**Non-histone chromosomal protein HMG-17 (HMGN2) in Equus caballus [A0A9L0SFV2]**

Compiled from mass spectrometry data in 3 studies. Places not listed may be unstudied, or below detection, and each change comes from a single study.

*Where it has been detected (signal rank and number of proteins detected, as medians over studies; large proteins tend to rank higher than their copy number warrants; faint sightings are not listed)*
- articular cartilage: rank 370 of 3000 (1 study)
- deep digital flexor tendon: rank 780 of 3900 (1 study)
- superficial digital flexor tendon: rank 1000 of 4600 (1 study)
- common digital extensor tendon: rank 1100 of 3800 (1 study)
- right atrium: rank 3200 of 4800 (1 study)
- right ventricle: rank 3200 of 4600 (1 study)